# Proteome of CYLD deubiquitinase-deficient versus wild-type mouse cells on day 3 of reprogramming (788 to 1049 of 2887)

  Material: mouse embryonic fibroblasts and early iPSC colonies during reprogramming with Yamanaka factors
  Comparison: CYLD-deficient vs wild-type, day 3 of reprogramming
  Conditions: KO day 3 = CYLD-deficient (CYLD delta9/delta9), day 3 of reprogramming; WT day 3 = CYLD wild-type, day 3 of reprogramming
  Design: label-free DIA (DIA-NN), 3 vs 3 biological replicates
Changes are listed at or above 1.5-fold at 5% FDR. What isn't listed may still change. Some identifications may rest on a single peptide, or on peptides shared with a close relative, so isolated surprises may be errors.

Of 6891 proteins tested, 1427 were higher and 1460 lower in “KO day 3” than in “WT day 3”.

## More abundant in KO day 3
gene	name	fold
Ndufaf2	NADH dehydrogenase [ubiquinone] 1 alpha subcomplex assembly factor 2	2.2-fold
Ddost	Dolichyl-diphosphooligosaccharide--protein glycosyltransferase 48 kDa subunit	2.2-fold
Galnt1	Polypeptide N-acetylgalactosaminyltransferase 1	2.2-fold
Pomgnt2	Protein O-linked-mannose beta-1,4-N-acetylglucosaminyltransferase 2	2.2-fold
Manbal	Protein MANBAL	2.2-fold
Fzd2	Frizzled-2	2.2-fold
Dnajc19	Mitochondrial import inner membrane translocase subunit TIM14	2.2-fold
Sucla2	Succinate--CoA ligase [ADP-forming] subunit beta, mitochondrial	2.2-fold
Saysd1	SAYSvFN domain-containing protein 1	2.2-fold
Get1	Guided entry of tail-anchored proteins factor 1	2.2-fold
Slc25a20	Mitochondrial carnitine/acylcarnitine carrier protein	2.2-fold
Tmed2	Transmembrane emp24 domain-containing protein 2	2.2-fold
Itm2b	Integral membrane protein 2B	2.2-fold
Gm5592	Uncharacterized protein C2orf78 homolog	2.1-fold
Clybl	Citramalyl-CoA lyase, mitochondrial	2.1-fold
Hacd2	Very-long-chain (3R)-3-hydroxyacyl-CoA dehydratase 2	2.1-fold
Pml	Protein PML	2.1-fold
Fuca2	Plasma alpha-L-fucosidase	2.1-fold
Cdk2ap1/Cdk2ap2	Cyclin-dependent kinase 2-associated protein 1	2.1-fold
Cd109	CD109 antigen	2.1-fold
Mxra8	Matrix remodeling-associated protein 8	2.1-fold
Sod2	Superoxide dismutase [Mn], mitochondrial	2.1-fold
Stard3	StAR-related lipid transfer protein 3	2.1-fold
Nucb1	Nucleobindin-1	2.1-fold
Adpgk	ADP-dependent glucokinase	2.1-fold
Sgpl1	Sphingosine-1-phosphate lyase 1	2.1-fold
Arl6ip6	ADP-ribosylation factor-like protein 6-interacting protein 6	2.1-fold
Ndufa4	Cytochrome c oxidase subunit NDUFA4	2.1-fold
Pld3	5'-3' exonuclease PLD3	2.1-fold
Asph	Aspartyl/asparaginyl beta-hydroxylase	2.1-fold
Mitd1	MIT domain-containing protein 1	2.1-fold
Tspan3	Tetraspanin-3	2.1-fold
Ppox	Protoporphyrinogen oxidase	2.1-fold
Vwa1	von Willebrand factor A domain-containing protein 1	2.1-fold
Etfa	Electron transfer flavoprotein subunit alpha, mitochondrial	2.1-fold
Cav1	Caveolin-1	2.1-fold
Lgals9	Galectin-9	2.1-fold
Acad11	Acyl-CoA dehydrogenase family member 11	2.1-fold
Slc15a4	Solute carrier family 15 member 4	2.1-fold
Sec11c	Signal peptidase complex catalytic subunit SEC11C	2.1-fold
Col16a1	Collagen alpha-1(XVI) chain	2.1-fold
Ndufc2	NADH dehydrogenase [ubiquinone] 1 subunit C2	2.1-fold
Tmed5	Transmembrane emp24 domain-containing protein 5	2.1-fold
Krt8/Prph/Vim/…	Keratin, type II cytoskeletal 8	2.1-fold
Canx	Calnexin	2.1-fold
Sec63	Translocation protein SEC63 homolog	2.1-fold
Emp2	Epithelial membrane protein 2	2.1-fold
Sfxn3	Sideroflexin-3	2.1-fold
Acadvl	Very long-chain specific acyl-CoA dehydrogenase, mitochondrial	2.1-fold
P4ha2	Prolyl 4-hydroxylase subunit alpha-2	2.1-fold
Basp1	Brain acid soluble protein 1	2.1-fold
Ptk7	Inactive tyrosine-protein kinase 7	2.1-fold
Dpy19l3	Protein C-mannosyl-transferase DPY19L3	2.1-fold
Nnmt	Nicotinamide N-methyltransferase	2.1-fold
Ano10	Anoctamin-10	2.1-fold
Sgsh	Heparan N-sulfatase	2.1-fold
Plpp1	Phospholipid phosphatase 1	2.1-fold
Ttyh2	Protein tweety homolog 2	2.1-fold
Nubpl	Iron-sulfur cluster transfer protein NUBPL	2.1-fold
Cers6	Ceramide synthase 6	2.1-fold
Lamtor4	Ragulator complex protein LAMTOR4	2.1-fold
Cyba	Cytochrome b-245 light chain	2.1-fold
Ass1	Argininosuccinate synthase	2.1-fold
Med15	Mediator of RNA polymerase II transcription subunit 15	2.1-fold
Ddx50/Ddx21	ATP-dependent RNA helicase DDX50	2.1-fold
Ephx1	Epoxide hydrolase 1	2.1-fold
Marveld1	MARVEL domain-containing protein 1	2.1-fold
Lyn	Tyrosine-protein kinase Lyn	2.1-fold
Cs	Citrate synthase, mitochondrial	2.1-fold
Crtap	Cartilage-associated protein	2.1-fold
Aifm2	Ferroptosis suppressor protein 1	2.1-fold
Tusc3/Magt1	Dolichyl-diphosphooligosaccharide--protein glycosyltransferase subunit TUSC3	2.1-fold
Slc39a7	Zinc transporter SLC39A7	2.1-fold
Cers2	Ceramide synthase 2	2.1-fold
Ctsl	Procathepsin L	2.1-fold
Cpm	Carboxypeptidase M	2.1-fold
Mrs2	Magnesium transporter MRS2 homolog, mitochondrial	2.1-fold
Mfsd1	Lysosomal dipeptide transporter MFSD1	2.1-fold
Erap1	Endoplasmic reticulum aminopeptidase 1	2.1-fold
Itga5	Integrin alpha-5	2.1-fold
Gpc6	Glypican-6	2.1-fold
Fkbp11	Peptidyl-prolyl cis-trans isomerase FKBP11	2.1-fold
Lclat1	Lysocardiolipin acyltransferase 1	2.1-fold
Aldh4a1	Delta-1-pyrroline-5-carboxylate dehydrogenase, mitochondrial	2.1-fold
Ociad2	OCIA domain-containing protein 2	2.1-fold
Uqcrh	Cytochrome b-c1 complex subunit 6, mitochondrial	2.1-fold
P4ha1	Prolyl 4-hydroxylase subunit alpha-1	2-fold
Tlcd3a	TLC domain-containing protein 3A	2-fold
Itfg1	T-cell immunomodulatory protein	2-fold
Mcub	Calcium uniporter regulatory subunit MCUb, mitochondrial	2-fold
Tmed3	Transmembrane emp24 domain-containing protein 3	2-fold
Hacd3	Very-long-chain (3R)-3-hydroxyacyl-CoA dehydratase 3	2-fold
P3h4	Endoplasmic reticulum protein SC65	2-fold
Slc25a42	Mitochondrial coenzyme A transporter SLC25A42	2-fold
Sntb2	Beta-2-syntrophin	2-fold
Rras	Ras-related protein R-Ras	2-fold
Erlec1	Endoplasmic reticulum lectin 1	2-fold
Dysf	Dysferlin	2-fold
Adgre5	Adhesion G protein-coupled receptor E5	2-fold
Chid1	Chitinase domain-containing protein 1	2-fold
Ssr1	Translocon-associated protein subunit alpha	2-fold
Pcyox1	Prenylcysteine oxidase 1	2-fold
Plpp3	Phospholipid phosphatase 3	2-fold
Ndufa6	NADH dehydrogenase [ubiquinone] 1 alpha subcomplex subunit 6	2-fold
Lmbrd1	Lysosomal cobalamin transport escort protein LMBD1	2-fold
Polr1f	DNA-directed RNA polymerase I subunit RPA43	2-fold
Slc25a32	Solute carrier family 25 member 32	2-fold
Mtif2	Translation initiation factor IF-2, mitochondrial	2-fold
Jam3	Junctional adhesion molecule C	2-fold
Flt1	Vascular endothelial growth factor receptor 1	2-fold
Afap1	Actin filament-associated protein 1	2-fold
Plod1	Procollagen-lysine,2-oxoglutarate 5-dioxygenase 1	2-fold
Slc12a4	Solute carrier family 12 member 4	2-fold
Rab1a/Rab1b	Ras-related protein Rab-1A	2-fold
Armcx1	Armadillo repeat-containing X-linked protein 1	2-fold
Cbr4	3-oxoacyl-[acyl-carrier-protein] reductase	2-fold
Tmem147	BOS complex subunit TMEM147	2-fold
Tmed7	Transmembrane p24-trafficking protein 7	2-fold
Extl2	Exostosin-like 2	2-fold
Uqcrfs1	Cytochrome b-c1 complex subunit Rieske, mitochondrial	2-fold
H6pd	GDH/6PGL endoplasmic bifunctional protein	2-fold
Tmed10	Transmembrane emp24 domain-containing protein 10	2-fold
Nfs1	Cysteine desulfurase	2-fold
Hspe1	10 kDa heat shock protein, mitochondrial	2-fold
Dgat1	Diacylglycerol O-acyltransferase 1	2-fold
Nexn	Nexilin	2-fold
Atp6v0d1	V-type proton ATPase subunit d 1	2-fold
Tmem106b	Transmembrane protein 106B	2-fold
Angptl2	Angiopoietin-related protein 2	2-fold
Atp2a2/Atp2a3	Sarcoplasmic/endoplasmic reticulum calcium ATPase 2	2-fold
Rnasek	Ribonuclease kappa	2-fold

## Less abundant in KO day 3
gene	protein	fold
Wdr73	Integrator complex assembly factor WDR73	2.3-fold
Cfap298	Cilia- and flagella-associated protein 298	2.3-fold
Gstp1	Glutathione S-transferase P 1	2.3-fold
Serpinb6	Serpin B6	2.3-fold
AW551984	Expressed sequence AW551984	2.3-fold
Col11a2	Collagen alpha-2(XI) chain	2.3-fold
Cox20	Cytochrome c oxidase assembly protein COX20, mitochondrial	2.3-fold
Dpcd	Protein DPCD	2.3-fold
Nlrp14	NACHT, LRR and PYD domains-containing protein 14	2.3-fold
Rnpep	Aminopeptidase B	2.3-fold
Fer	Tyrosine-protein kinase Fer	2.3-fold
Erf	ETS domain-containing transcription factor ERF	2.3-fold
Cmpk1	UMP-CMP kinase	2.3-fold
Nab2	NGFI-A-binding protein 2	2.3-fold
Ttpal	Alpha-tocopherol transfer protein-like	2.3-fold
Ankrd40	Ankyrin repeat domain-containing protein 40	2.3-fold
Tbca	Tubulin-specific chaperone A	2.3-fold
Mdh1	Malate dehydrogenase, cytoplasmic	2.3-fold
Gpalpp1	GPALPP motifs-containing protein 1	2.3-fold
Abitram	Protein Abitram	2.2-fold
Dhtkd1/Ist1	2-oxoadipate dehydrogenase complex component E1	2.2-fold
Tpi1	Triosephosphate isomerase	2.2-fold
Tsc22d2	TSC22 domain family protein 2	2.2-fold
Glrx3	Glutaredoxin-3	2.2-fold
Polr2m	DNA-directed RNA polymerase II subunit GRINL1A	2.2-fold
Rpgr	X-linked retinitis pigmentosa GTPase regulator	2.2-fold
Ttc28	Tetratricopeptide repeat protein 28	2.2-fold
Rimoc1	RAB7A-interacting MON1-CCZ1 complex subunit 1	2.2-fold
Col11a1	Collagen alpha-1(XI) chain	2.2-fold
Q8C5K5	Uncharacterized protein CXorf38 homolog	2.2-fold
Aco1	Cytoplasmic aconitate hydratase	2.2-fold
Lrrc47	Leucine-rich repeat-containing protein 47	2.2-fold
Smarcal1	SWI/SNF-related matrix-associated actin-dependent regulator of chromatin subfamily A-like protein 1	2.2-fold
Eif1/Eif1b	Eukaryotic translation initiation factor 1	2.2-fold
Sra1	Steroid receptor RNA activator 1	2.2-fold
Churc1	Protein Churchill	2.2-fold
Chmp5	Charged multivesicular body protein 5	2.2-fold
Cdv3	Protein CDV3	2.2-fold
Mtpn	Myotrophin	2.2-fold
Sugt1	Protein SGT1 homolog	2.2-fold
Cryzl1	Quinone oxidoreductase-like protein 1	2.2-fold
Ess2	Splicing factor ESS-2 homolog	2.2-fold
Adi1	Acireductone dioxygenase	2.2-fold
Tbc1d22a	TBC1 domain family member 22A	2.2-fold
Pdxk	Pyridoxal kinase	2.2-fold
Rpusd1	RNA pseudouridylate synthase domain-containing protein 1	2.2-fold
Fen1	Flap endonuclease 1	2.2-fold
Glo1	Lactoylglutathione lyase	2.2-fold
Lgals3	Galectin-3	2.2-fold
Yars1	Tyrosine--tRNA ligase, cytoplasmic	2.2-fold
Itfg2	KICSTOR complex protein ITFG2	2.2-fold
Npepl1	Probable aminopeptidase NPEPL1	2.2-fold
Acyp1	Acylphosphatase-1	2.2-fold
Ubxn7	UBX domain-containing protein 7	2.2-fold
Mcmbp	Mini-chromosome maintenance complex-binding protein	2.2-fold
Set	Protein SET	2.2-fold
Sars1	Serine--tRNA ligase, cytoplasmic	2.2-fold
Ccna2	Cyclin-A2	2.2-fold
Nuf2	Kinetochore protein Nuf2	2.2-fold
Ppp2r5a	Serine/threonine-protein phosphatase 2A 56 kDa regulatory subunit alpha isoform	2.2-fold
Amdhd2	N-acetylglucosamine-6-phosphate deacetylase	2.2-fold
Psma2	Proteasome subunit alpha type-2	2.2-fold
Armcx5	Armadillo repeat-containing X-linked protein 5	2.2-fold
Dnajc17	DnaJ homolog subfamily C member 17	2.2-fold
Ppm1a	Protein phosphatase 1A	2.2-fold
Rdx	Radixin	2.2-fold
Denr	Density-regulated protein	2.2-fold
Ciao3	Cytosolic iron-sulfur assembly component 3	2.2-fold
Lactb2	Endoribonuclease LACTB2	2.2-fold
Rabif	Guanine nucleotide exchange factor MSS4	2.2-fold
Vbp1	Prefoldin subunit 3	2.2-fold
Qtrt1	Queuine tRNA-ribosyltransferase catalytic subunit 1	2.2-fold
Pnp	Purine nucleoside phosphorylase	2.2-fold
Rasal2	RAS protein activator-like 2	2.2-fold
Rrm1	Ribonucleoside-diphosphate reductase large subunit	2.2-fold
Itpk1	Inositol-tetrakisphosphate 1-kinase	2.2-fold
Sh3bgrl3	SH3 domain-binding glutamic acid-rich-like protein 3	2.2-fold
Nfya	Nuclear transcription factor Y subunit alpha	2.2-fold
Polr3h	DNA-directed RNA polymerase III subunit RPC8	2.2-fold
Upp1	Uridine phosphorylase 1	2.2-fold
Cryz	Quinone oxidoreductase	2.2-fold
Pde4d	3',5'-cyclic-AMP phosphodiesterase 4D	2.2-fold
Trim47	E3 ubiquitin-protein ligase TRIM47	2.2-fold
Tdp1	Tyrosyl-DNA phosphodiesterase 1	2.2-fold
Copz1	Coatomer subunit zeta-1	2.2-fold
Pepd	Xaa-Pro dipeptidase	2.2-fold
Crk	Adapter molecule crk	2.2-fold
Fasn	Fatty acid synthase	2.2-fold
Prpsap2/Prpsap1	Phosphoribosyl pyrophosphate synthase-associated protein 2	2.2-fold
Cacul1	CDK2-associated and cullin domain-containing protein 1	2.2-fold
Glod4	Glyoxalase domain-containing protein 4	2.2-fold
Engase	Cytosolic endo-beta-N-acetylglucosaminidase	2.2-fold
Oxr1	Oxidation resistance protein 1	2.2-fold
Nfkbib	NF-kappa-B inhibitor beta	2.1-fold
Ranbp1	Ran-specific GTPase-activating protein	2.1-fold
Adissp	Adipose-secreted signaling protein	2.1-fold
Btd	Biotinidase	2.1-fold
Smap	Small acidic protein	2.1-fold
Stk26/Stk24	Serine/threonine-protein kinase 26	2.1-fold
Apip	Methylthioribulose-1-phosphate dehydratase	2.1-fold
Sh3bgrl2	SH3 domain-binding glutamic acid-rich-like protein 2	2.1-fold
Cbr3	Carbonyl reductase [NADPH] 3	2.1-fold
Pym1	Partner of Y14 and mago	2.1-fold
Nqo1	NAD(P)H dehydrogenase [quinone] 1	2.1-fold
Naa50	N-alpha-acetyltransferase 50	2.1-fold
Cse1l	Exportin-2	2.1-fold
Ywhah	14-3-3 protein eta	2.1-fold
Mettl14	N(6)-adenosine-methyltransferase non-catalytic subunit METTL14	2.1-fold
Swap70	Switch-associated protein 70	2.1-fold
Dtd2	D-aminoacyl-tRNA deacylase 2	2.1-fold
Aldoa	Fructose-bisphosphate aldolase A	2.1-fold
Psmd9	26S proteasome non-ATPase regulatory subunit 9	2.1-fold
Chordc1	Cysteine and histidine-rich domain-containing protein 1	2.1-fold
Nbea	Neurobeachin	2.1-fold
Cfdp1	Craniofacial development protein 1	2.1-fold
Qtrt2	Queuine tRNA-ribosyltransferase accessory subunit 2	2.1-fold
Wdr4	tRNA (guanine-N(7)-)-methyltransferase non-catalytic subunit WDR4	2.1-fold
Pfkfb4	6-phosphofructo-2-kinase/fructose-2,6-bisphosphatase 4	2.1-fold
Memo1	Protein MEMO1	2.1-fold
Ywhaq	14-3-3 protein theta	2.1-fold
Setd6	N-lysine methyltransferase SETD6	2.1-fold
Abl2	Tyrosine-protein kinase ABL2	2.1-fold
Diaph1	Protein diaphanous homolog 1	2.1-fold
Tcea1	Transcription elongation factor A protein 1	2.1-fold
Ccnb1	G2/mitotic-specific cyclin-B1	2.1-fold
Arrb1	Beta-arrestin-1	2.1-fold
Cndp2	Cytosolic non-specific dipeptidase	2.1-fold
Tbcb	Tubulin-folding cofactor B	2.1-fold
Saal1	Protein SAAL1	2.1-fold
Lrba	Lipopolysaccharide-responsive and beige-like anchor protein	2.1-fold
Cfl1	Cofilin-1	2.1-fold